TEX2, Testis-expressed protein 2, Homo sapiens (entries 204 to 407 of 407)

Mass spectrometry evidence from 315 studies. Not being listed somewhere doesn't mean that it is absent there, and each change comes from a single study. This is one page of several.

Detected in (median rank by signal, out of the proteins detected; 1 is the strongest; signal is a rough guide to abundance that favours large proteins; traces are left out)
• metastatic pancreatic ductal adenocarcinoma tumor  no. 4900 of 7000 (1 study)
• Caco-2 cells (Homo sapiens with Severe acute respiratory syndrome coronavirus 2)  no. 5000 of 7400 (1 study)
• Ewing sarcoma cells  no. 5000 of 7300 (1 study)
• bone marrow mesenchymal stem cells  no. 4900 of 7100 (1 study)
• Calu-3 cells (Homo sapiens with Severe acute respiratory syndrome coronavirus 2)  no. 5100 of 7400 (1 study)
• SW1463 cells  no. 5500 of 8600 (1 study)
• Flp-In T-REx 293 cells  no. 5400 of 8300 (1 study)
• medulloblastoma  no. 5400 of 8200 (1 study)
• medulloblastoma tumor  no. 5500 of 8300 (1 study)
• SW480 cells  no. 5500 of 8500 (3 studies, 4500 to 5700)
• cholangiocytes  no. 5200 of 7500 (1 study)
• PSN1 cells  no. 5800 of 8900 (1 study)
• SK-MEL-2 cells  no. 5600 of 8000 (1 study)
• colorectal tumor  no. 6300 of 10000 (1 study)
• lentoid bodies  no. 5900 of 8700 (1 study)
• PANC-1 cells  no. 5800 of 8400 (1 study)
• lymphoma cell lines  no. 6100 of 9100 (1 study)

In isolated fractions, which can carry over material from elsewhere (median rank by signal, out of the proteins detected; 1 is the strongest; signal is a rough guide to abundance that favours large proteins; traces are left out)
• retinal pigment epithelium, mitochondria-enriched fraction  no. 120 of 4100 (1 study)
• HEK293T cells, REEP5-positive ER membrane vesicles  no. 260 of 3700 (1 study)
• PC-3 cells, membranes  no. 340 of 4600 (1 study)
• iPSC-derived astrocytes, culture medium  no. 390 of 3100 (1 study)
• fibroblasts, organelles  no. 860 of 6700 (1 study)
• fibroblasts, organelles (Homo sapiens with Murine respirovirus)  no. 900 of 6700 (1 study)
• glioblastoma cells, mitochondria-associated membranes  no. 1400 of 7500 (1 study)
• brain white matter, myelin  no. 1100 of 4600 (1 study)
• HEK293T cells, microsomes  no. 1800 of 6400 (1 study)
• fibroblasts, nucleus  no. 1800 of 6600 (1 study)
• fibroblasts, nucleus (Homo sapiens with Murine respirovirus)  no. 1900 of 6600 (1 study)

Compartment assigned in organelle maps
• endoplasmic reticulum  MRC-5 cells, HEK293 cells, SGBS adipocytes, THP-1 cells, iNeurons
• Golgi apparatus, including endosome and lysosome (UniProt gives endoplasmic reticulum and nucleus)  MCF7 cells, NCI-H322 cells, U251 cells

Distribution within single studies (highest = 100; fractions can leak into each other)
• SK-BR-3 cells 100, HCC1954 cells 88, MCF7 cells 83, LCC2 cells 75, down to HCC1569 cells 52
• MCF7 cells 100, BT-20 cells 92, MDA-MB-157 cells 74, HCC1419 cells 71, down to CAL-51 cells 39
• foreskin fibroblasts 100, embryoid bodies 47, induced pluripotent stem cells 44
• UT-7 cells 100, HEL92.1.7 cells 55, Mono-Mac-6 cells 53, SET-2 cells 51, down to OCI-AML5 cells 11
• RPMI-8402 cells 100, MOLT-13 cells 73, MOLT-3 cells 63, KARPAS-45 cells 62, down to TANOUE cells 27
• KYSE-270 cells 100, TT cells 79, SU.86.86 cells 38, COR-L24 cells 12
• RPE1 cells 100, U2OS cells 91, HCT116 cells 77, HEK293T cells 57
• fractions of neural stem cells: nucleus 100, whole 22, cytosol 19
• fractions of HEK293T cells: REEP5-positive ER membrane vesicles 100, microsomes 10, whole 5
• fractions of HEK293T cells: SEC61b-positive ER membrane vesicles 100, microsomes 19, whole 6

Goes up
• osteogenic induction for 14 days vs growth medium (day 0), mock control cells [human ASC/TERT1 adipose-derived mesenchymal stem cells carrying an empty vector]: 1.6× (n=3)
• osteogenic induction for 14 days vs growth medium (day 0), control shRNA cells [human ASC/TERT1 adipose-derived mesenchymal stem cells carrying a control shRNA vector]: 2× (n=3)
• EBV infection (2 days) vs uninfected [primary B cells isolated from human peripheral blood and cultured]: 1.4× (n=3)
• EBV infection (4 days) vs uninfected [primary B cells isolated from human peripheral blood and cultured]: 2× (n=3)
• EBV infection (7 days) vs uninfected [primary B cells isolated from human peripheral blood and cultured]: 2× (n=3)
• EBV infection (14 days) vs uninfected [primary B cells isolated from human peripheral blood and cultured]: 2× (n=3)
• EBV infection (28 days) vs uninfected [primary B cells isolated from human peripheral blood and cultured]: 1.5× (n=3)
• triple-negative breast tumor vs matched adjacent non-tumor tissue [surgically resected breast tissue from patients with triple-negative breast cancer]: 1.6× (n=9)
• cortical organoids (IDMA medium) vs undifferentiated iPSCs [10-week cortical organoids differentiated from human induced pluripotent stem cells vs human induced pluripotent stem cells (UCLiOO017-A-1 line)]: quantified only in IDMA organoid (n=3)
• cortical organoids (BrainPhys medium) vs undifferentiated iPSCs [10-week cortical organoids differentiated from human induced pluripotent stem cells vs human induced pluripotent stem cells (UCLiOO017-A-1 line)]: quantified only in BrainPhys organoid (n=3)
• Torin plus ATR inhibitor vs Torin alone [cultured human cells (FamC set)]: 1.4× (n=4)
• Torin plus ATR inhibitor vs Torin alone [cultured human cells (FamB set)]: 1.4× (n=4)
• rosiglitazone vs solvent control [adipocytes differentiated in culture from stromal vascular fraction cells of human subcutaneous adipose tissue]: 2.4× (n=7)
• chronic heat stress 39 °C for 4 days vs 37 °C, Hsp90α knockout [human HEK293T cells]: 1.5× (n=3)
• Ngn2-induced neurons (18 days) vs hiPSCs [human hiPSC-derived Ngn2-induced neurons vs human hiPSCs]: 10× (n=2)
• day 14 of neuronal induction vs undifferentiated iPSCs [human iPSC-derived cells carrying doxycycline-inducible NGN2, cultured feeder-free]: 1.9× (n=3)
• JC polyomavirus infection (day 14) vs mock infection [small extracellular vesicles from the supernatant of human iPSC-derived astrocytes]: 1.6× (n=4)
• JC polyomavirus infection (day 21) vs mock infection [small extracellular vesicles from the supernatant of human iPSC-derived astrocytes]: 2× (n=4)
• JC polyomavirus infection (day 28) vs mock infection [small extracellular vesicles from the supernatant of human iPSC-derived astrocytes]: 2.1× (n=4)
• day 60 vs day 5 of maturation, cTnC D65A mutant [human iPSC-derived cardiomyocytes]: 4.5× (n=3)
• day 17 of differentiation vs day 0 [human induced pluripotent stem cells differentiated into keratinocytes in culture]: 2.4× (n=5)
• day 3 of neuronal differentiation vs undifferentiated iPSCs [human KOLF2.1J iPSCs differentiated into neurons in culture]: 1.8× (n=5)
• day 7 of neuronal differentiation vs undifferentiated iPSCs [human KOLF2.1J iPSCs differentiated into neurons in culture]: 2.6× (n=5)
• day 10 of neuronal differentiation vs undifferentiated iPSCs [human KOLF2.1J iPSCs differentiated into neurons in culture]: 2.4× (n=5)
• day 14 of neuronal differentiation vs undifferentiated iPSCs [human KOLF2.1J iPSCs differentiated into neurons in culture]: 5.4× (n=5); this study has 2 more such comparisons
• day 7 of differentiation vs day 0 iPSCs [human Ff-I01 iPSCs differentiated into hepatocyte-like cells in 2D culture]: 1.5× (n=3)
• day 11 of differentiation vs day 0 iPSCs [human Ff-I01 iPSCs differentiated into hepatocyte-like cells in 2D culture]: 1.9× (n=3)
• day 13 of differentiation vs day 0 iPSCs [human Ff-I01 iPSCs differentiated into hepatocyte-like cells in 2D culture]: 3.8× (n=3)
• day 17 of differentiation vs day 0 iPSCs [human Ff-I01 iPSCs differentiated into hepatocyte-like cells in 2D culture]: 6.1× (n=2)
• day 21 of differentiation vs day 0 iPSCs [human Ff-I01 iPSCs differentiated into hepatocyte-like cells in 2D culture]: 7.1× (n=3)
• ATP6V1E1 knockdown vs non-targeting control [lysosomes isolated by Lyso-IP from human K562 CRISPRi cells (total lysosomal extract)]: 1.7× (n=3)
• differentiation day 2 (48 h) vs proliferating myoblasts (day -1) [immortalized human KM155C25 skeletal muscle satellite cells]: 1.6× (n=3)
• differentiation day 3 (72 h) vs proliferating myoblasts (day -1) [immortalized human KM155C25 skeletal muscle satellite cells]: 2× (n=3)
• differentiation day 4 (96 h) vs proliferating myoblasts (day -1) [immortalized human KM155C25 skeletal muscle satellite cells]: 2.2× (n=3)
• 10 nM R1881 vs ethanol vehicle [human LNCaP cells grown in charcoal-stripped serum medium]: 1.7× (n=3)
• palbociclib (7 days) vs DMSO, in serum-containing medium [human MDA-MB-231 breast cancer cells]: 1.3× (n=2)
• palbociclib (7 days) vs DMSO, serum-free medium for the last 24 h [human MDA-MB-231 breast cancer cells]: 1.3× (n=3)
• CAF-induced MDSC vs immature dendritic cells [monocyte-derived myeloid cells from healthy human blood donors]: 3.1× (n=3)
• day 10 vs day 1 of differentiation, without IGF1 [primary human myotubes differentiated in culture from skeletal muscle myoblasts in serum-free medium]: 2× (n=4)
• day 10 vs day 1 of differentiation, with IGF1 [primary human myotubes differentiated in culture from skeletal muscle myoblasts in serum-free medium]: 2.4× (n=4)
• day 120 vs day 40 in hSYN1::dTomato+ neurons [hSYN1::dTomato-positive cells FACS-sorted from telencephalic organoids grown from human H9 dual reporter stem cells]: 1.5× (n=3)
• 500 nM brequinar (7 days) vs DMSO [human PaTu-8902 pancreatic cancer cells]: 1.8× (n=3)
• 5 uM brequinar (7 days) vs DMSO [human PaTu-8902 pancreatic cancer cells]: 2× (n=3)
• day 18 vs day 0 of neuronal induction, 2D culture [human ReNcell neural stem cells differentiated into neurons]: 1.7× (n=2)
• day 8 vs day 0 of neuronal induction, 3D culture [human ReNcell neural stem cells differentiated into neurons]: 1.8× (n=2)
• day 18 vs day 0 of neuronal induction, 3D culture [human ReNcell neural stem cells differentiated into neurons]: 1.9× (n=2)
• palbociclib alone (enlarged) vs palbociclib plus Torin1 for 6 days [human RPE1 cells arrested in G1 with palbociclib]: 1.4× (n=3)
• retinoic acid in 10% FBS for 6 days vs undifferentiated [human SH-SY5Y neuroblastoma cells]: 3.2× (n=3)
• day 90 vs day 60 [intact dorsal forebrain-enriched telencephalic organoids grown from human H9 embryonic stem cells]: 1.4× (n=3)
• PMA-differentiated M0 macrophages vs undifferentiated THP-1 monocytes [PMA-differentiated human THP-1 macrophages vs human THP-1 cells]: 2× (n=3)
• 1 nM R1881 for 28 h vs DMSO [human VCaP prostate cancer cells after 2 days in hormone-deprived medium]: 1.7× (n=3)
• etoposide-resistant WERI-ETOR vs parental WERI-RB1 [human WERI-RB1 retinoblastoma cells]: quantified only in WERI-ETOR (n=5)

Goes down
• 22Rv1 prostate cancer cells vs benign RWPE-1 cells, both in MEM [human 22Rv1 prostate cancer cells vs human RWPE-1 benign prostate epithelial cells]: 2× (n=3)
• Torin vs DMSO [cultured human cells (FamC set)]: 1.5× (n=4)
• Torin plus CK2 inhibitor vs Torin alone [cultured human cells (FamC set)]: 1.3× (n=4)
• Torin vs DMSO [cultured human cells (FamB set)]: 1.7× (n=4)
• STIL vs FOXJ1-negative epithelium [laser-microdissected epithelial cells from human fallopian tube lesions and high-grade serous carcinoma]: 1.8× (n=8)
• indisulam (24 h) vs DMSO [human HCT116 cells]: 2.3× (n=6)
• MG132 vs DMSO in cysteine-free medium [human HEK293T cells]: 1.5× (n=4)
• day 1 vs day 0 of neuronal differentiation [H9 human embryonic stem cells differentiating into induced neurons by NGN2 induction]: 1.4× (n=2)
• iPSC 201B7 vs parental dermal fibroblasts [human induced pluripotent stem cells 201B7 vs human dermal fibroblasts HDF1388 in culture]: 3.7× (n=3)
• chronic BRAF-inhibitor resistant vs parental, both DMSO-treated [human K029A melanoma cells]: 4.4× (n=3)
• long-term estrogen-deprived (LTED) cells in their own estrogen-free medium vs parental cells in normal medium [human MCF7 breast cancer cells]: 1.6× (n=3)
• 48 h after enzymatic dissociation vs undissociated monolayer [human induced pluripotent stem cell-derived retinal pigment epithelium monolayers]: 1.6× (n=3)
• TBXT-inhibiting DARPin D4 vs control DARPin E3_5, both with non-targeting sgRNA [human UM-Chor1 chordoma cells expressing Cas9]: 2.1× (n=3)
• TBXT-inhibiting DARPin D4 vs control DARPin E3_5, both with IGFBP3 knockout [human UM-Chor1 chordoma cells expressing Cas9]: 2.2× (n=3)
• 100 mM ethanol for 48 h vs untreated [human VL-17A cells (HepG2 derivative overexpressing alcohol dehydrogenase and CYP2E1)]: 1.7× (n=5)

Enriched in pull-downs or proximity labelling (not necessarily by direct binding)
• KRAS G12V PhastID pull-down vs no-bait control [PhastID proximity-labeling streptavidin pull-downs from human A549 cells]: quantified only in KRAS G12V bait (n=3)
• PSMA4-BirA* pull-down vs BirA* alone [streptavidin pull-downs from human HEK293T (Flp-In T-REx 293) cells with tetracycline-induced expression of the biotin ligase BirA*, grown with biotin]: 2.6× (n=4)
• PSMC2-BirA* pull-down vs BirA* alone [streptavidin pull-downs from human HEK293T (Flp-In T-REx 293) cells with tetracycline-induced expression of the biotin ligase BirA*, grown with biotin]: 4.6× (n=4)
• ER-tag anti-HA IP vs control-tag IP [human HEK293T cells expressing EMC3-mScarlet epitope-tag constructs]: quantified only in ER IP (n=3)
• GFP-LC3B pull-down vs GFP-3xFLAG alone [anti-GFP pull-downs from human MCF-7 cells expressing doxycycline-induced GFP-tagged proteins]: quantified only in LC3B (n=4)
• IFNAR1-TurboID vs Lyn11-GFP-TurboID, both with IFN-α2 for 60 min [streptavidin pull-downs of biotinylated proteins from human MRC-5/hTERT lung fibroblasts expressing TurboID fusions]: quantified only in IFNAR1 60 min (n=3)
• IRF9-TurboID vs TurboID-GFP, both with IFN-α2 for 120 min [streptavidin pull-downs of biotinylated proteins from human MRC-5/hTERT lung fibroblasts expressing TurboID fusions]: 6.8× (n=3)
• 1 µM XO44 probe vs no probe (DMSO only) [XO44 probe pull-downs from human MV4-11 cells]: quantified only in Probe only (n=2)
• HILPDA-TurboID pull-down vs NES-TurboID pull-down [streptavidin pull-downs from human RCC4 clear cell renal carcinoma cells expressing TurboID fusions]: 10× (n=2)
• NS2A BioID vs negative control [BioID proximity-labelled proteins from human T-REx HEK293 cells]: 12× (n=3)
• NS4A BioID vs negative control [BioID proximity-labelled proteins from human T-REx HEK293 cells]: 14× (n=4)
• NS4B BioID vs negative control [BioID proximity-labelled proteins from human T-REx HEK293 cells]: 5.5× (n=4)
• APEX2-ULK1-K46I vs APEX2 alone, both tethered to mitochondria [APEX2 proximity-labelling streptavidin pull-downs from human U2OS Flp-In T-REx cells expressing mitochondria-anchored FRB-FIS1]: 2.9× (n=3)

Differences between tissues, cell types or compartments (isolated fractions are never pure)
• fibroblasts vs iPSCs [Homo sapiens]: 2.2× higher (n=3)
• foreskin fibroblasts vs HS980 embryonic stem cells [Homo sapiens]: 1.6× higher (n=3)
• microsomes vs cell lysate [human HEK293T cells expressing cleavable epitope-tagged REEP5]: 2.1× higher (n=3)
• microsomes vs cell lysate [human HEK293T cells expressing cleavable epitope-tagged SEC61b]: 2.6× higher (n=3)
• nucleus vs whole cell input [human neural stem cells]: 3.8× higher (n=4)
• nucleus vs cytosol [human neural stem cells]: 5× higher (n=4)

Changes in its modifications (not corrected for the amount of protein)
• S147 phosphorylation (Q8IWB9): 10% serum (10 min) vs untreated [human HepG2 cells]: 1.5× higher (n=4)
• S147 phosphorylation (Q8IWB9): 10% serum (10 min) vs untreated [human ML-1 cells]: 8.3× lower (n=4)
• S149 phosphorylation (Q8IWB9): cisplatin for 24 h vs untreated, V5-CT45 cells [human OVCAR5 ovarian cancer cells]: 2.3× lower (n=4)
• S162 phosphorylation (Q8IWB9): 10% serum (10 min) vs untreated [human MIA PaCa-2 cells]: 14× lower (n=4)
• S162 phosphorylation (Q8IWB9): cisplatin for 24 h vs untreated, V5-CT45 cells [human OVCAR5 ovarian cancer cells]: 2.2× higher (n=4)
• S162 phosphorylation (Q8IWB9): kinase-dead DYRK1A(K188R)-SFB vs wild-type DYRK1A-SFB overexpression [human RPE-1 retinal pigment epithelial cells]: 1.4× higher (n=4)
• S165 phosphorylation (Q8IWB9): kinase-dead DYRK1A(K188R)-SFB vs wild-type DYRK1A-SFB overexpression [human RPE-1 retinal pigment epithelial cells]: 2.1× higher (n=4)
• S166 phosphorylation (Q8IWB9): cisplatin for 24 h vs untreated, V5-CT45 cells [human OVCAR5 ovarian cancer cells]: 2.6× higher (n=4)
• S166 phosphorylation (Q8IWB9): copanlisib (24 h) vs vehicle control (24 h) [human pancreatic ductal adenocarcinoma cells]: 1.8× lower (n=3)
• S166 phosphorylation (Q8IWB9): copanlisib plus subasumstat (24 h) vs vehicle control (24 h) [human pancreatic ductal adenocarcinoma cells]: 1.8× lower (n=3)
• S166 phosphorylation (Q8IWB9): ZNF217 knockout vs wild type [human RC-K8 lymphoma cell clones]: 2.1× lower (n=4)
• S170 phosphorylation (Q8IWB9): 10% serum (10 min) vs untreated [human cardiac myocytes (HCM) in culture]: 2.9× lower (n=4)
• S170 phosphorylation (Q8IWB9): 10% serum (10 min) vs untreated [human ML-1 cells]: 2.4× lower (n=4)
• S196 phosphorylation (Q8IWB9): HBSS starvation (1 h) vs fed DMEM [human A549 cells]: 2.2× higher (n=6)
• S196 phosphorylation (Q8IWB9): CRP-XL (10 µg/ml, 5 min) vs resting [washed blood platelets from healthy adult volunteers]: 1.4× higher (n=5)
• S196 phosphorylation (Q8IWB9): orthochromatic stage vs polychromatophilic stage [FACS-sorted erythroid cells from in vitro differentiation of human CD34+ hematopoietic stem and progenitor cells]: 3.5× higher (n=4)
• S196 phosphorylation (Q8IWB9): DYRK1B-SFB overexpression (doxycycline, 36 h) vs DYRK1B control line [human RPE1 epithelial cells]: 1.4× higher (n=2)
• S196 phosphorylation (Q8IWB9): differentiated adipocytes (solvent) vs preadipocytes [differentiated human SGBS adipocytes at day 12 vs human SGBS preadipocytes]: 2.7× higher (n=4)
• S222 phosphorylation (Q8IWB9): CRP-XL (10 µg/ml, 5 min) vs resting [washed blood platelets from healthy adult volunteers]: 2.6× higher (n=5)
• S222 phosphorylation (Q8IWB9): 10% serum (10 min) vs untreated [human BT-474 cells]: 1.8× lower (n=4)
• S222 phosphorylation (Q8IWB9): 10% serum (10 min) vs untreated [human DLD-1 cells]: 1.8× lower (n=4)
• S222 phosphorylation (Q8IWB9): 10% serum (10 min) vs untreated [human MIA PaCa-2 cells]: 45× lower (n=4)
• S222 phosphorylation (Q8IWB9): 2 µM rosiglitazone vs solvent control [differentiated human SGBS adipocytes at day 12]: 8.9× lower (n=4)
• S222 phosphorylation (Q8IWB9): differentiated adipocytes (solvent) vs preadipocytes [differentiated human SGBS adipocytes at day 12 vs human SGBS preadipocytes]: quantified only in solvent (n=4)
• S222 phosphorylation (Q8IWB9): SCF (30 min) vs untreated [human skin-derived mast cells cultured from skin]: quantified only in SCF 30 min (n=3)
• S222 phosphorylation (Q8IWB9): SCF (30 min) vs untreated [human skin-derived mast cells cultured from foreskin tissue]: quantified only in SCF 30 min (n=3)
• S265 phosphorylation (Q8IWB9): CRP-XL (10 µg/ml, 5 min) vs resting [washed blood platelets from healthy adult volunteers]: 2.5× lower (n=5)
• S266 phosphorylation (Q8IWB9): 10% serum (10 min) vs untreated [human cardiac myocytes (HCM) in culture]: 2.2× lower (n=4)
• S266 phosphorylation (Q8IWB9): bFGF (50 ng/ml, 5 min) vs PBS, both with Prostetin pretreatment [human D425 medulloblastoma cells]: 1.4× lower (n=3)
• S266 phosphorylation (Q8IWB9): MRTX1257 (24 h) vs DMSO [human NCI-H358 lung cancer cells]: 1.6× lower (n=4)
• S266 phosphorylation (Q8IWB9): 10% serum (10 min) vs untreated [human ML-1 cells]: 36× lower (n=4)
• S266 phosphorylation (Q8IWB9): cisplatin for 24 h vs untreated, V5 control cells [human OVCAR5 ovarian cancer cells]: 1.8× higher (n=4)
• S266 phosphorylation (Q8IWB9): cisplatin for 24 h vs untreated, V5-CT45 cells [human OVCAR5 ovarian cancer cells]: 2.6× higher (n=4)
• S266 phosphorylation (Q8IWB9): DYRK1A(WT)-SFB overexpression vs parental [human RPE-1 retinal pigment epithelial cells]: 1.9× higher (n=4)
• S266 phosphorylation (Q8IWB9): kinase-dead DYRK1A(K188R)-SFB vs wild-type DYRK1A-SFB overexpression [human RPE-1 retinal pigment epithelial cells]: 1.7× lower (n=4)
• S266 phosphorylation (Q8IWB9): lipid-tethered Siglec-9 glycopolypeptide vs vehicle, both with LPS for 5 min [CMAS knockout THP-1 macrophages stimulated with LPS]: 1.6× lower (n=3)
• S270 phosphorylation (Q8IWB9): CT45 siRNA vs control siRNA, carboplatin [human 59M ovarian cancer cells]: 2× higher (n=4)
• S270 phosphorylation (Q8IWB9): monkeypox virus infection (24 h) vs mock [human foreskin fibroblast HFF-1 cells]: quantified only in MPXV 24 h (n=5)
• S270 phosphorylation (Q8IWB9): cisplatin for 24 h vs untreated, V5 control cells [human OVCAR5 ovarian cancer cells]: 2.2× higher (n=4)
• S270 phosphorylation (Q8IWB9): DYRK1A(WT)-SFB overexpression vs parental [human RPE-1 retinal pigment epithelial cells]: 1.9× higher (n=4)
• S270 phosphorylation (Q8IWB9): kinase-dead DYRK1A(K188R)-SFB vs wild-type DYRK1A-SFB overexpression [human RPE-1 retinal pigment epithelial cells]: 1.4× lower (n=4)
• S272 phosphorylation (Q8IWB9): DYRK1A(WT)-SFB overexpression vs parental [human RPE-1 retinal pigment epithelial cells]: 1.8× higher (n=4)
• S272 phosphorylation (Q8IWB9): kinase-dead DYRK1A(K188R)-SFB vs wild-type DYRK1A-SFB overexpression [human RPE-1 retinal pigment epithelial cells]: 1.4× lower (n=4)
• S295 phosphorylation (Q8IWB9): CRP-XL (10 µg/ml, 5 min) vs resting [washed blood platelets from healthy adult volunteers]: 1.7× higher (n=5)
• S295 phosphorylation (Q8IWB9): 10% serum (10 min) vs untreated [human cardiac myocytes (HCM) in culture]: 2.1× lower (n=4)
• S295 phosphorylation (Q8IWB9): 10% serum (10 min) vs untreated [human DLD-1 cells]: 2.7× higher (n=4)
• S295 phosphorylation (Q8IWB9): glucagon vs vehicle [human hepatocellular carcinoma cells, phosphopeptide-enriched]: 25× higher (n=4)
• S295 phosphorylation (Q8IWB9): tamoxifen-resistant (TAMR) vs parental, both serum-starved and unstimulated [human MCF7 breast cancer cells]: 2.7× higher (n=3)
• S295 phosphorylation (Q8IWB9): cisplatin for 24 h vs untreated, V5 control cells [human OVCAR5 ovarian cancer cells]: 2× lower (n=4)
• S295 phosphorylation (Q8IWB9): cisplatin for 24 h vs untreated, V5-CT45 cells [human OVCAR5 ovarian cancer cells]: 1.8× lower (n=4)
• S458 phosphorylation (Q8IWB9): differentiated adipocytes (solvent) vs preadipocytes [differentiated human SGBS adipocytes at day 12 vs human SGBS preadipocytes]: quantified only in solvent (n=4)
• S538 phosphorylation (Q8IWB9): 10% serum (10 min) vs untreated [human cardiac myocytes (HCM) in culture]: 2.2× higher (n=4)
• S593 phosphorylation (Q8IWB9): 10% serum (10 min) vs untreated [human cardiac myocytes (HCM) in culture]: 14× lower (n=4)
• S732 phosphorylation (Q8IWB9): 30 min anti-IgM stimulation vs unstimulated, both with DMSO solvent [human BL-2 Burkitt lymphoma cells]: 1.6× lower (n=2)
• S732 phosphorylation (Q8IWB9): Salmonella infection (30 min) vs uninfected [human HCT116 cells]: 1.8× lower (n=3)
• S732 phosphorylation (Q8IWB9): Salmonella infection (2 h) vs uninfected [human HCT116 cells]: 2.6× lower (n=3)
• S732 phosphorylation (Q8IWB9): cisplatin for 24 h vs untreated, V5 control cells [human OVCAR5 ovarian cancer cells]: 3.6× lower (n=4)
• S732 phosphorylation (Q8IWB9): cisplatin for 24 h vs untreated, V5-CT45 cells [human OVCAR5 ovarian cancer cells]: 3.1× lower (n=4)
• S736 phosphorylation (Q8IWB9): monkeypox virus infection (12 h) vs mock [human foreskin fibroblast HFF-1 cells]: 2.6× lower (n=5)
• S736 phosphorylation (Q8IWB9): 10 µM ALGERNON (72 h) vs untreated [human U251 glioblastoma cells]: 2.6× higher (n=4)
• S744 phosphorylation (Q8IWB9): monkeypox virus infection (12 h) vs mock [human foreskin fibroblast HFF-1 cells]: 2.6× lower (n=5)
• S748 phosphorylation (Q8IWB9): CRP-XL (10 µg/ml, 5 min) vs resting [washed blood platelets from healthy adult volunteers]: 1.4× higher (n=5)
• S748 phosphorylation (Q8IWB9): 2 µM rosiglitazone vs solvent control [differentiated human SGBS adipocytes at day 12]: 2× lower (n=4)
• S790 phosphorylation (Q8IWB9): orthochromatic stage vs polychromatophilic stage [FACS-sorted erythroid cells from in vitro differentiation of human CD34+ hematopoietic stem and progenitor cells]: 3.2× lower (n=4)
• S794 phosphorylation (Q8IWB9): DYRK1A(WT)-SFB overexpression vs parental [human RPE-1 retinal pigment epithelial cells]: 4.3× higher (n=4)
• S794 phosphorylation (Q8IWB9): kinase-dead DYRK1A(K188R)-SFB vs wild-type DYRK1A-SFB overexpression [human RPE-1 retinal pigment epithelial cells]: 3.7× lower (n=4)
• S798 phosphorylation (Q8IWB9): orthochromatic stage vs polychromatophilic stage [FACS-sorted erythroid cells from in vitro differentiation of human CD34+ hematopoietic stem and progenitor cells]: 2.1× lower (n=4)
• S801 phosphorylation (Q8IWB9): orthochromatic stage vs polychromatophilic stage [FACS-sorted erythroid cells from in vitro differentiation of human CD34+ hematopoietic stem and progenitor cells]: 1.9× lower (n=4)
• S802 phosphorylation (Q8IWB9): 10% serum (10 min) vs untreated [human cardiac myocytes (HCM) in culture]: 2.3× higher (n=4)
• S802 phosphorylation (Q8IWB9): orthochromatic stage vs polychromatophilic stage [FACS-sorted erythroid cells from in vitro differentiation of human CD34+ hematopoietic stem and progenitor cells]: 3.5× higher (n=4)
• S91 phosphorylation (Q8IWB9): 10% serum (10 min) vs untreated [human BT-474 cells]: 48× higher (n=4)
• T197 phosphorylation (A0A087WVA8): 8 days vs 0 min of differentiation [human pluripotent stem cells differentiating into cerebral organoids]: 1.6× higher (n=4)
• T262 phosphorylation (Q8IWB9): 10% serum (10 min) vs untreated [human MIA PaCa-2 cells]: 120× lower (n=4)
• T262 phosphorylation (Q8IWB9): cisplatin for 24 h vs untreated, V5 control cells [human OVCAR5 ovarian cancer cells]: 2.4× higher (n=4)
• T262 phosphorylation (Q8IWB9): cisplatin for 24 h vs untreated, V5-CT45 cells [human OVCAR5 ovarian cancer cells]: 2.6× higher (n=4)
• T262 and/or S266 phosphorylation (Q8IWB9): 2 µM rosiglitazone vs solvent control [differentiated human SGBS adipocytes at day 12]: 5.4× lower (n=4)
• T262 and/or S266 phosphorylation (Q8IWB9): differentiated adipocytes (solvent) vs preadipocytes [differentiated human SGBS adipocytes at day 12 vs human SGBS preadipocytes]: quantified only in solvent (n=4)
• T269 phosphorylation (Q8IWB9): 30 min anti-IgM stimulation vs unstimulated, both with DMSO solvent [human BL-2 Burkitt lymphoma cells]: 1.4× higher (n=2)